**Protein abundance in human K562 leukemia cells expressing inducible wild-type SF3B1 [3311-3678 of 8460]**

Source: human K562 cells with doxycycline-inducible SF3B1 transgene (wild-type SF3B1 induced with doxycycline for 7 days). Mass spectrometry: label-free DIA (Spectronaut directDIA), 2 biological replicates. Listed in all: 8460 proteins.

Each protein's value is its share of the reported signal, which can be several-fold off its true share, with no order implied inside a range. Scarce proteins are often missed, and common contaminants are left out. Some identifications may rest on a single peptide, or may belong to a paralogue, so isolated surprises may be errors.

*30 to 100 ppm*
- ABCB6 – ATP-binding cassette sub-family B member 6 [Q9NP58]
- ABCB7 – Iron-sulfur clusters transporter ABCB7, mitochondrial [O75027]
- ABHD10 – Palmitoyl-protein thioesterase ABHD10, mitochondrial [Q9NUJ1]
- ABL2 – Tyrosine-protein kinase ABL2 [P42684]
- ABRACL – Costars family protein ABRACL [Q9P1F3]
- ABRAXAS1 – BRCA1-A complex subunit Abraxas 1 [Q6UWZ7]
- ACSL4 – Long-chain-fatty-acid--CoA ligase 4 [O60488]
- ACSS2 – Acetyl-coenzyme A synthetase, cytoplasmic [Q9NR19]
- ADAM10 – Disintegrin and metalloproteinase domain-containing protein 10 [O14672]
- ADISSP – Adipose-secreted signaling protein [Q9GZN8]
- ADNP – Activity-dependent neuroprotector homeobox protein [Q9H2P0]
- ADPGK – ADP-dependent glucokinase [Q9BRR6]
- AGO1 – Protein argonaute-1 [Q9UL18]
- AKR1C3 – Aldo-keto reductase family 1 member C3 [P42330]
- ALG8 – Dolichyl pyrophosphate Glc1Man9GlcNAc2 alpha-1,3-glucosyltransferase [Q9BVK2]
- ALKBH7 – Alpha-ketoglutarate-dependent dioxygenase alkB homolog 7, mitochondrial [Q9BT30]
- ANKFY1 – Rabankyrin-5 [Q9P2R3]
- AP1S2 – AP-1 complex subunit sigma-2 [P56377]
- APOBEC3B – DNA dC->dU-editing enzyme APOBEC-3B [Q9UH17]
- ARAF – Serine/threonine-protein kinase A-Raf [P10398]
- ARFIP1 – Arfaptin-1 [P53367]
- ARID2 – AT-rich interactive domain-containing protein 2 [Q68CP9]
- ARL6IP6 – ADP-ribosylation factor-like protein 6-interacting protein 6 [Q8N6S5]
- ARMC6 – Armadillo repeat-containing protein 6 [Q6NXE6]
- ARMCX4 – Armadillo repeat-containing X-linked protein 4 [Q5H9R4]
- ARRB1 – Beta-arrestin-1 [P49407]
- ASB6 – Ankyrin repeat and SOCS box protein 6 [Q9NWX5]
- ASCC2 – Activating signal cointegrator 1 complex subunit 2 [Q9H1I8]
- ASNSD1 – Asparagine synthetase domain-containing protein 1 [Q9NWL6]
- ASPH – Aspartyl/asparaginyl beta-hydroxylase [Q12797]
- ASS1 – Argininosuccinate synthase [P00966]
- ATAD1 – Outer mitochondrial transmembrane helix translocase [Q8NBU5]
- ATAD2 – ATPase family AAA domain-containing protein 2 [Q6PL18]
- ATAD2B – ATPase family AAA domain-containing protein 2B [Q9ULI0]
- ATG13 – Autophagy-related protein 13 [O75143]
- ATP6V0A2 – V-type proton ATPase 116 kDa subunit a 2 [Q9Y487]
- AURKA – Aurora kinase A [O14965]
- BABAM2 – BRISC and BRCA1-A complex member 2 [Q9NXR7]
- BAG4 – BAG family molecular chaperone regulator 4 [O95429]
- BCKDHB – 2-oxoisovalerate dehydrogenase subunit beta, mitochondrial [P21953]
- BCL7C – B-cell CLL/lymphoma 7 protein family member C [Q8WUZ0]
- BLOC1S3 – Biogenesis of lysosome-related organelles complex 1 subunit 3 [Q6QNY0]
- BLOC1S5 – Biogenesis of lysosome-related organelles complex 1 subunit 5 [Q8TDH9]
- BTAF1 – TATA-binding protein-associated factor 172 [O14981]
- C12orf57 – Protein C10 [Q99622]
- C15orf40 – UPF0235 protein C15orf40 [Q8WUR7]
- C19orf53 – Leydig cell tumor 10 kDa protein homolog [Q9UNZ5]
- C1orf52 – UPF0690 protein C1orf52 [Q8N6N3]
- CASP8 – Caspase-8 [Q14790]
- CBL – E3 ubiquitin-protein ligase CBL [P22681]
- CCDC137 – Coiled-coil domain-containing protein 137 [Q6PK04]
- CCDC22 – Coiled-coil domain-containing protein 22 [O60826]
- CCDC71L – Coiled-coil domain-containing protein 71L [Q8N9Z2]
- CD151 – CD151 antigen [P48509]
- CD63 – CD63 antigen [P08962]
- CDC27 – Cell division cycle protein 27 homolog [P30260]
- CDC42EP1 – Cdc42 effector protein 1 [Q00587]
- CDC42EP4 – Cdc42 effector protein 4 [Q9H3Q1]
- CDIPT – CDP-diacylglycerol--inositol 3-phosphatidyltransferase [O14735]
- CEP290 – Centrosomal protein of 290 kDa [O15078]
- CEP72 – Centrosomal protein of 72 kDa [Q9P209]
- CHCHD1 – Small ribosomal subunit protein mS37 [Q96BP2]
- CHD7 – Chromodomain-helicase-DNA-binding protein 7 [Q9P2D1]
- CHML – Rab proteins geranylgeranyltransferase component A 2 [P26374]
- CHTF18 – Chromosome transmission fidelity protein 18 homolog [Q8WVB6]
- CHURC1 – Protein Churchill [Q8WUH1]
- CKAP2 – Cytoskeleton-associated protein 2 [Q8WWK9]
- CLPB – Mitochondrial disaggregase [Q9H078]
- CNRIP1 – CB1 cannabinoid receptor-interacting protein 1 [Q96F85]
- COA7 – Cytochrome c oxidase assembly factor 7 [Q96BR5]
- COG8 – Conserved oligomeric Golgi complex subunit 8 [Q96MW5]
- COL18A1 – Collagen alpha-1(XVIII) chain [P39060]
- COMMD2 – COMM domain-containing protein 2 [Q86X83]
- COMMD9 – COMM domain-containing protein 9 [Q9P000]
- CREB1 – Cyclic AMP-responsive element-binding protein 1 [P16220]
- CRLF3 – Cytokine receptor-like factor 3 [Q8IUI8]
- CTDSPL2 – CTD small phosphatase-like protein 2 [Q05D32]
- CUL9 – Cullin-9 [Q8IWT3]
- DBR1 – Lariat debranching enzyme [Q9UK59]
- DCTN5 – Dynactin subunit 5 [Q9BTE1]
- DCUN1D1 – DCN1-like protein 1 [Q96GG9]
- DDX43 – Probable ATP-dependent RNA helicase DDX43 [Q9NXZ2]
- DDX51 – ATP-dependent RNA helicase DDX51 [Q8N8A6]
- DHX29 – ATP-dependent RNA helicase DHX29 [Q7Z478]
- DNAJB4 – DnaJ homolog subfamily B member 4 [Q9UDY4]
- DNAJB6 – DnaJ homolog subfamily B member 6 [O75190]
- DNAJC1 – DnaJ homolog subfamily C member 1 [Q96KC8]
- DNAJC3 – DnaJ homolog subfamily C member 3 [Q13217]
- DPH1 – 2-(3-amino-3-carboxypropyl)histidine synthase subunit 1 [Q9BZG8]
- EEF1A2 – Elongation factor 1-alpha 2 [Q05639]
- EEF1DP3 – Putative elongation factor 1-delta-like protein [Q658K8]
- EGLN1 – Egl nine homolog 1 [Q9GZT9]
- EHBP1L1 – EH domain-binding protein 1-like protein 1 [Q8N3D4]
- EIF1AD – Probable RNA-binding protein EIF1AD [Q8N9N8]
- EIF4EBP2 – Eukaryotic translation initiation factor 4E-binding protein 2 [Q13542]
- ELP4 – Elongator complex protein 4 [Q96EB1]
- EMC3 – ER membrane protein complex subunit 3 [Q9P0I2]
- EMC4 – ER membrane protein complex subunit 4 [Q5J8M3]
- ENAH – Protein enabled homolog [Q8N8S7]
- ENDOG – Endonuclease G, mitochondrial [Q14249]
- EPN1 – Epsin-1 [Q9Y6I3]
- ERCC2 – General transcription and DNA repair factor IIH helicase subunit XPD [P18074]
- ERGIC1 – Endoplasmic reticulum-Golgi intermediate compartment protein 1 [Q969X5]
- ERI3 – ERI1 exoribonuclease 3 [O43414]
- ERLIN1 – Erlin-1 [O75477]
- ESF1 – ESF1 homolog [Q9H501]
- EXOC8 – Exocyst complex component 8 [Q8IYI6]
- FAM20B – Glycosaminoglycan xylosylkinase [O75063]
- FAM91A1 – Protein FAM91A1 [Q658Y4]
- FBXW9 – F-box/WD repeat-containing protein 9 [Q5XUX1]
- FMNL2 – Formin-like protein 2 [Q96PY5]
- FTSJ1 – tRNA (cytidine(32)/guanosine(34)-2'-O)-methyltransferase [Q9UET6]
- GINS1 – DNA replication complex GINS protein PSF1 [Q14691]
- GIPC1 – PDZ domain-containing protein GIPC1 [O14908]
- GMFB – Glia maturation factor beta [P60983]
- GNL2 – Nucleolar GTP-binding protein 2 [Q13823]
- GP1BB – Platelet glycoprotein Ib beta chain [P13224]
- GPATCH8 – G patch domain-containing protein 8 [Q9UKJ3]
- GPSM3 – G-protein-signaling modulator 3 [Q9Y4H4]
- GPX4 – Phospholipid hydroperoxide glutathione peroxidase GPX4 [P36969]
- GRN – Progranulin [P28799]
- GRPEL2 – GrpE protein homolog 2, mitochondrial [Q8TAA5]
- GTF2A1 – Transcription initiation factor IIA subunit 1 [P52655]
- GTF2A2 – Transcription initiation factor IIA subunit 2 [P52657]
- GTF2B – Transcription initiation factor IIB [Q00403]
- GTF2H2/GTF2H2C – General transcription factor IIH subunit 2 [Q13888]
- GTF2H4 – General transcription factor IIH subunit 4 [Q92759]
- GTF3C3 – General transcription factor 3C polypeptide 3 [Q9Y5Q9]
- GTPBP10 – GTP-binding protein 10 [A4D1E9]
- HARS2 – Histidine--tRNA ligase, mitochondrial [P49590]
- HAX1 – HCLS1-associated protein X-1 [O00165]
- HDHD2 – Haloacid dehalogenase-like hydrolase domain-containing protein 2 [Q9H0R4]
- HIRA – Protein HIRA [P54198]
- HPF1 – Histone PARylation factor 1 [Q9NWY4]
- HSP90AB3P – Putative heat shock protein HSP 90-beta-3 [Q58FF7]
- IDH3G – Isocitrate dehydrogenase [NAD] subunit gamma, mitochondrial [P51553]
- INTS3 – Integrator complex subunit 3 [Q68E01]
- INTS5 – Integrator complex subunit 5 [Q6P9B9]
- JUP – Junction plakoglobin [P14923]
- KGD4 – Alpha-ketoglutarate dehydrogenase component 4 [P82909]
- KHDC4 – KH homology domain-containing protein 4 [Q7Z7F0]
- KIAA1143 – Uncharacterized protein KIAA1143 [Q96AT1]
- KIF20B – Kinesin-like protein KIF20B [Q96Q89]
- KLHDC4 – Kelch domain-containing protein 4 [Q8TBB5]
- KMT2C – Histone-lysine N-methyltransferase 2C [Q8NEZ4]
- KTI12 – Protein KTI12 homolog [Q96EK9]
- KYNU – Kynureninase [Q16719]
- L2HGDH – L-2-hydroxyglutarate dehydrogenase, mitochondrial [Q9H9P8]
- LAGE3 – EKC/KEOPS complex subunit LAGE3 [Q14657]
- LAMTOR5 – Ragulator complex protein LAMTOR5 [O43504]
- LANCL2 – LanC-like protein 2 [Q9NS86]
- LIMA1 – LIM domain and actin-binding protein 1 [Q9UHB6]
- LLPH – Protein LLP homolog [Q9BRT6]
- LPCAT3 – Lysophospholipid acyltransferase 5 [Q6P1A2]
- LSR – Lipolysis-stimulated lipoprotein receptor [Q86X29]
- MACROH2A2 – Core histone macro-H2A.2 [Q9P0M6]
- MAGT1 – Dolichyl-diphosphooligosaccharide--protein glycosyltransferase subunit MAGT1 [Q9H0U3]
- MAN1A1 – Mannosyl-oligosaccharide 1,2-alpha-mannosidase IA [P33908]
- MARK2 – Serine/threonine-protein kinase MARK2 [Q7KZI7]
- ME1 – NADP-dependent malic enzyme [P48163]
- MED14 – Mediator of RNA polymerase II transcription subunit 14 [O60244]
- MED17 – Mediator of RNA polymerase II transcription subunit 17 [Q9NVC6]
- MED20 – Mediator of RNA polymerase II transcription subunit 20 [Q9H944]
- MED23 – Mediator of RNA polymerase II transcription subunit 23 [Q9ULK4]
- MED30 – Mediator of RNA polymerase II transcription subunit 30 [Q96HR3]
- MEPCE – 7SK snRNA methylphosphate capping enzyme [Q7L2J0]
- METTL5 – rRNA N(6)-adenosine-methyltransferase METTL5 [Q9NRN9]
- MFN2 – Mitofusin-2 [O95140]
- MGME1 – Mitochondrial genome maintenance exonuclease 1 [Q9BQP7]
- MIEN1 – Migration and invasion enhancer 1 [Q9BRT3]
- MLF2 – Myeloid leukemia factor 2 [Q15773]
- MLH1 – DNA mismatch repair protein Mlh1 [P40692]
- MNAT1 – CDK-activating kinase assembly factor MAT1 [P51948]
- MRGBP – MRG/MORF4L-binding protein [Q9NV56]
- MRM3 – rRNA methyltransferase 3, mitochondrial [Q9HC36]
- MRPL16 – Large ribosomal subunit protein uL16m [Q9NX20]
- MRPL28 – Large ribosomal subunit protein bL28m [Q13084]
- MRPL30 – Large ribosomal subunit protein uL30m [Q8TCC3]
- MRPL4 – Large ribosomal subunit protein uL4m [Q9BYD3]
- MRPL44 – Large ribosomal subunit protein mL44 [Q9H9J2]
- MRPL53 – Large ribosomal subunit protein mL53 [Q96EL3]
- MRPS14 – Small ribosomal subunit protein uS14m [O60783]
- MRPS18A – Large ribosomal subunit protein mL66 [Q9NVS2]
- MRPS33 – Small ribosomal subunit protein mS33 [Q9Y291]
- MT-ND6 – NADH-ubiquinone oxidoreductase chain 6 [P03923]
- MT2A – Metallothionein-2 [P02795]
- MTHFR – Methylenetetrahydrofolate reductase (NADPH) [P42898]
- MTMR2 – Phosphatidylinositol-3,5-bisphosphate 3-phosphatase MTMR2 [Q13614]
- MTPAP – Poly(A) RNA polymerase, mitochondrial [Q9NVV4]
- MTR – Methionine synthase [Q99707]
- MYD88 – Myeloid differentiation primary response protein MyD88 [Q99836]
- MYO18A – Unconventional myosin-XVIIIa [Q92614]
- NBEAL2 – Neurobeachin-like protein 2 [Q6ZNJ1]
- NCDN – Neurochondrin [Q9UBB6]
- NCOA5 – Nuclear receptor coactivator 5 [Q9HCD5]
- NEK7 – Serine/threonine-protein kinase Nek7 [Q8TDX7]
- NFATC2IP – NFATC2-interacting protein [Q8NCF5]
- NFYC – Nuclear transcription factor Y subunit gamma [Q13952]
- NHERF2 – Na(+)/H(+) exchange regulatory cofactor NHE-RF2 [Q15599]
- NIP7 – 60S ribosome subunit biogenesis protein NIP7 homolog [Q9Y221]
- NISCH – Nischarin [Q9Y2I1]
- NMRAL1 – NmrA-like family domain-containing protein 1 [Q9HBL8]
- NSUN6 – tRNA (cytosine(72)-C(5))-methyltransferase NSUN6 [Q8TEA1]
- NT5DC2 – 5'-nucleotidase domain-containing protein 2 [Q9H857]
- NUDT12 – NAD-capped RNA hydrolase NUDT12 [Q9BQG2]
- NUDT16L1 – Tudor-interacting repair regulator protein [Q9BRJ7]
- NUDT19 – Acyl-coenzyme A diphosphatase NUDT19 [A8MXV4]
- NUMB – Protein numb homolog [P49757]
- NUMBL – Numb-like protein [Q9Y6R0]
- ORC1 – Origin recognition complex subunit 1 [Q13415]
- ORC4 – Origin recognition complex subunit 4 [O43929]
- OVCA2 – Esterase OVCA2 [Q8WZ82]
- OXNAD1 – Oxidoreductase NAD-binding domain-containing protein 1 [Q96HP4]
- OXSM – 3-oxoacyl-[acyl-carrier-protein] synthase, mitochondrial [Q9NWU1]
- P4HA2 – Prolyl 4-hydroxylase subunit alpha-2 [O15460]
- PAIP2 – Polyadenylate-binding protein-interacting protein 2 [Q9BPZ3]
- PALM – Paralemmin-1 [O75781]
- PANX1 – Pannexin-1 [Q96RD7]
- PARG – Poly(ADP-ribose) glycohydrolase [Q86W56]
- PARP12 – Protein mono-ADP-ribosyltransferase PARP12 [Q9H0J9]
- PATL1 – Protein PAT1 homolog 1 [Q86TB9]
- PBRM1 – Protein polybromo-1 [Q86U86]
- PCF11 – Pre-mRNA cleavage complex 2 protein Pcf11 [O94913]
- PCTP – Phosphatidylcholine transfer protein [Q9UKL6]
- PDK3 – [Pyruvate dehydrogenase (acetyl-transferring)] kinase isozyme 3, mitochondrial [Q15120]
- PEX10 – Peroxisome biogenesis factor 10 [O60683]
- PEX11B – Peroxisomal membrane protein 11B [O96011]
- PGGT1B – Geranylgeranyl transferase type-1 subunit beta [P53609]
- PHF20L1 – PHD finger protein 20-like protein 1 [A8MW92]
- PIGBOS1 – Protein PIGBOS1 [A0A0B4J2F0]
- PIGS – GPI-anchor transamidase component PIGS [Q96S52]
- PIGT – GPI-anchor transamidase component PIGT [Q969N2]
- PIR – Pirin [O00625]
- PITPNA – Phosphatidylinositol transfer protein alpha isoform [Q00169]
- PITRM1 – Presequence protease, mitochondrial [Q5JRX3]
- PLEKHF1 – Pleckstrin homology domain-containing family F member 1 [Q96S99]
- PLS1 – Plastin-1 [Q14651]
- PMVK – Phosphomevalonate kinase [Q15126]
- POFUT2 – GDP-fucose protein O-fucosyltransferase 2 [Q9Y2G5]
- POLE – DNA polymerase epsilon catalytic subunit A [Q07864]
- POLR2G – DNA-directed RNA polymerase II subunit RPB7 [P62487]
- POLR3E – DNA-directed RNA polymerase III subunit RPC5 [Q9NVU0]
- POLRMT – DNA-directed RNA polymerase, mitochondrial [O00411]
- PPHLN1 – Periphilin-1 [Q8NEY8]
- PPM1H – Protein phosphatase 1H [Q9ULR3]
- PPP1R13L – RelA-associated inhibitor [Q8WUF5]
- PPP3CC – Serine/threonine-protein phosphatase 2B catalytic subunit gamma isoform [P48454]
- PRDM2 – PR domain zinc finger protein 2 [Q13029]
- PRIM1 – DNA primase small subunit [P49642]
- PRPSAP1 – Phosphoribosyl pyrophosphate synthase-associated protein 1 [Q14558]
- PRTFDC1 – Phosphoribosyltransferase domain-containing protein 1 [Q9NRG1]
- PSMB8 – Proteasome subunit beta type-8 [P28062]
- PTDSS2 – Phosphatidylserine synthase 2 [Q9BVG9]
- PTMS – Parathymosin [P20962]
- PTRH2 – Peptidyl-tRNA hydrolase 2, mitochondrial [Q9Y3E5]
- PTTG1IP – Pituitary tumor-transforming gene 1 protein-interacting protein [P53801]
- PUM2 – Pumilio homolog 2 [Q8TB72]
- QPCTL – Glutaminyl-peptide cyclotransferase-like protein [Q9NXS2]
- QTRT2 – Queuine tRNA-ribosyltransferase accessory subunit 2 [Q9H974]
- RAB27B – Ras-related protein Rab-27B [O00194]
- RACGAP1 – Rac GTPase-activating protein 1 [Q9H0H5]
- RARS2 – Probable arginine--tRNA ligase, mitochondrial [Q5T160]
- RBMX2 – RNA-binding motif protein, X-linked 2 [Q9Y388]
- RCOR1 – REST corepressor 1 [Q9UKL0]
- REEP6 – Receptor expression-enhancing protein 6 [Q96HR9]
- RENBP – N-acylglucosamine 2-epimerase [P51606]
- REPS1 – RalBP1-associated Eps domain-containing protein 1 [Q96D71]
- REXO4 – RNA exonuclease 4 [Q9GZR2]
- RGS10 – Regulator of G-protein signaling 10 [O43665]
- RILP – Rab-interacting lysosomal protein [Q96NA2]
- RIMOC1 – RAB7A-interacting MON1-CCZ1 complex subunit 1 [A6NDU8]
- RIOX1 – Ribosomal oxygenase 1 [Q9H6W3]
- RNASEH2B – Ribonuclease H2 subunit B [Q5TBB1]
- RNF5 – E3 ubiquitin-protein ligase RNF5 [Q99942]
- ROCK1 – Rho-associated protein kinase 1 [Q13464]
- RPP38 – Ribonuclease P protein subunit p38 [P78345]
- RPRD2 – Regulation of nuclear pre-mRNA domain-containing protein 2 [Q5VT52]
- RPS6KA2 – Ribosomal protein S6 kinase alpha-2 [Q15349]
- RRM2B – Ribonucleoside-diphosphate reductase subunit M2 B [Q7LG56]
- RRP36 – Ribosomal RNA processing protein 36 homolog [Q96EU6]
- RSBN1 – Lysine-specific demethylase 9 [Q5VWQ0]
- RTN2 – Reticulon-2 [O75298]
- SACS – Sacsin [Q9NZJ4]
- SCAF8 – SR-related and CTD-associated factor 8 [Q9UPN6]
- SCRN3 – Secernin-3 [Q0VDG4]
- SEC24B – Protein transport protein Sec24B [O95487]
- SEPHS2 – Selenide, water dikinase 2 [Q99611]
- SESN2 – Sestrin-2 [P58004]
- SETD3 – Actin-histidine N-methyltransferase [Q86TU7]
- SH3GL3 – Endophilin-A3 [Q99963]
- SHPRH – E3 ubiquitin-protein ligase SHPRH [Q149N8]
- SIL1 – Nucleotide exchange factor SIL1 [Q9H173]
- SKA3 – Spindle and kinetochore-associated protein 3 [Q8IX90]
- SLBP – Histone RNA hairpin-binding protein [Q14493]
- SLC19A1 – Reduced folate transporter [P41440]
- SLC25A20 – Mitochondrial carnitine/acylcarnitine carrier protein [O43772]
- SLC38A5 – Sodium-coupled neutral amino acid transporter 5 [Q8WUX1]
- SLC39A3 – Zinc transporter ZIP3 [Q9BRY0]
- SNAPIN – SNARE-associated protein Snapin [O95295]
- SNIP1 – Smad nuclear-interacting protein 1 [Q8TAD8]
- SPAG1 – Sperm-associated antigen 1 [Q07617]
- SPAG7 – Sperm-associated antigen 7 [O75391]
- SPDL1 – Protein Spindly [Q96EA4]
- SPTLC2 – Serine palmitoyltransferase 2 [O15270]
- SSNA1 – Microtubule nucleation factor SSNA1 [O43805]
- SSX2 – Protein SSX2 [Q16385]
- STAT2 – Signal transducer and activator of transcription 2 [P52630]
- STAT6 – Signal transducer and activator of transcription 6 [P42226]
- STRIP1 – Striatin-interacting protein 1 [Q5VSL9]
- STRN3 – Striatin-3 [Q13033]
- STX3 – Syntaxin-3 [Q13277]
- STX6 – Syntaxin-6 [O43752]
- TACO1 – Translational activator of cytochrome c oxidase 1 [Q9BSH4]
- TAMM41 – Phosphatidate cytidylyltransferase, mitochondrial [Q96BW9]
- TAOK1 – Serine/threonine-protein kinase TAO1 [Q7L7X3]
- TAOK3 – Serine/threonine-protein kinase TAO3 [Q9H2K8]
- TBC1D4 – TBC1 domain family member 4 [O60343]
- TBPL1 – TATA box-binding protein-like 1 [P62380]
- TES – Testin [Q9UGI8]
- TEX10 – Testis-expressed protein 10 [Q9NXF1]
- THADA – tRNA (32-2'-O)-methyltransferase regulator THADA [Q6YHU6]
- THTPA – Thiamine-triphosphatase [Q9BU02]
- TIMM22 – Mitochondrial import inner membrane translocase subunit Tim22 [Q9Y584]
- TIMM29 – Mitochondrial import inner membrane translocase subunit Tim29 [Q9BSF4]
- TJP2 – Tight junction protein 2 [Q9UDY2]
- TM9SF4 – Transmembrane 9 superfamily member 4 [Q92544]
- TMED4 – Transmembrane emp24 domain-containing protein 4 [Q7Z7H5]
- TMEM223 – Transmembrane protein 223 [A0PJW6]
- TMEM30A – Cell cycle control protein 50A [Q9NV96]
- TMOD1 – Tropomodulin-1 [P28289]
- TOP3B – DNA topoisomerase 3-beta-1 [O95985]
- TPD52L1 – Tumor protein D53 [Q16890]
- TRAPPC1 – Trafficking protein particle complex subunit 1 [Q9Y5R8]
- TRIM21 – E3 ubiquitin-protein ligase TRIM21 [P19474]
- TRIP4 – Activating signal cointegrator 1 [Q15650]
- TRIT1 – tRNA dimethylallyltransferase [Q9H3H1]
- TSC22D4 – TSC22 domain family protein 4 [Q9Y3Q8]
- TUBB2B – Tubulin beta-2B chain [Q9BVA1]
- TUT1 – Speckle targeted PIP5K1A-regulated poly(A) polymerase [Q9H6E5]
- TWF1 – Twinfilin-1 [Q12792]
- TXN2 – Thioredoxin, mitochondrial [Q99757]
- UBE2A – Ubiquitin-conjugating enzyme E2 A [P49459]
- UBE4B – Ubiquitin conjugation factor E4 B [O95155]
- UBR1 – E3 ubiquitin-protein ligase UBR1 [Q8IWV7]
- UGDH – UDP-glucose 6-dehydrogenase [O60701]
- URI1 – Unconventional prefoldin RPB5 interactor 1 [O94763]
- USP4 – Ubiquitin carboxyl-terminal hydrolase 4 [Q13107]
- VAMP2 – Vesicle-associated membrane protein 2 [P63027]
- VPS18 – Vacuolar protein sorting-associated protein 18 homolog [Q9P253]
- VPS33A – Vacuolar protein sorting-associated protein 33A [Q96AX1]
- VPS37B – Vacuolar protein sorting-associated protein 37B [Q9H9H4]
- VWDE – von Willebrand factor D and EGF domain-containing protein [Q8N2E2]
- WDCP – WD repeat and coiled-coil-containing protein [Q9H6R7]
- WDFY1 – WD repeat and FYVE domain-containing protein 1 [Q8IWB7]
- WDR11 – WD repeat-containing protein 11 [Q9BZH6]
- WDR48 – WD repeat-containing protein 48 [Q8TAF3]
- XPO6 – Exportin-6 [Q96QU8]
- YIPF3 – Protein YIPF3 [Q9GZM5]
- YY1 – Transcriptional repressor protein YY1 [P25490]
- ZBTB8OS – Protein archease [Q8IWT0]
- ZC3H13 – Zinc finger CCCH domain-containing protein 13 [Q5T200]
- ZCCHC3 – Zinc finger CCHC domain-containing protein 3 [Q9NUD5]
- ZFAND6 – AN1-type zinc finger protein 6 [Q6FIF0]
- ZFC3H1 – Zinc finger C3H1 domain-containing protein [O60293]
- ZNF346 – Zinc finger protein 346 [Q9UL40]
- ZNF609 – Zinc finger protein 609 [O15014]
- ZNF706 – Zinc finger protein 706 [Q9Y5V0]
- ZWILCH – Protein zwilch homolog [Q9H900]